## Chlorocebus sabaeus Histone acetyltransferase type B catalytic subunit (HAT1)

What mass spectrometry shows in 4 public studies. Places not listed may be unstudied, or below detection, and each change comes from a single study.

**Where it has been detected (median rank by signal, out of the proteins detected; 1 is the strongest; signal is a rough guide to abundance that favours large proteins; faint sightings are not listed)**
  COS-7 cells — rank 1500 of 7900 (1 study)
  Vero E6 cells (Chlorocebus sabaeus with Severe acute respiratory syndrome coronavirus 2) — rank 1200 of 4300 (3 studies, 820 to 1500)
  Vero E6 cells — rank 2400 of 4000 (1 study)